# ACTN1 Actinin alpha 1, Callithrix jacchus

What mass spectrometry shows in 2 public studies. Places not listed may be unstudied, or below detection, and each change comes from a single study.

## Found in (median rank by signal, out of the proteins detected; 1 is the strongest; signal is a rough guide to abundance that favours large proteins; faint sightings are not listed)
* testicular peritubular cells: no. 73 of 2200 (1 study)
* testis: no. 370 of 2500 (1 study)

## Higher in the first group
* immortalized marmoset testicular peritubular cells (iMKTPC) in culture | bleomycin (25 µg/ml, 24 h, analysed after 10 days) vs DMSO vehicle | 1.7x (n=4)